Title: VIT_14s0108g01160, Pro-resilin, Vitis vinifera

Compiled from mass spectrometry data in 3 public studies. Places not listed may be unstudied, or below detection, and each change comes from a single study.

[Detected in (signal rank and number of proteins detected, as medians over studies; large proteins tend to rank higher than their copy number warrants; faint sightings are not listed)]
- berry skin (Vitis vinifera with Vitis berlandieri with Vitis riparia)	rank 18 of 1000 (1 study)
- berry skin	rank 19 of 1000 (1 study)
- berry skin (Vitis vinifera with Vitis labrusca)	rank 24 of 820 (1 study)
- berry mesocarp	rank 110 of 1400 (1 study)
- young leaf	rank 360 of 2400 (1 study)
- young leaf (Vitis vinifera with Grapevine red blotch virus)	rank 370 of 2400 (1 study)
- leaf (Vitis vinifera with Grapevine red blotch virus)	rank 520 of 3000 (1 study)
- leaf petiole	rank 600 of 3900 (1 study)
- leaf	rank 580 of 2900 (1 study)
- leaf petiole (Vitis vinifera with Grapevine red blotch virus)	rank 880 of 4000 (1 study)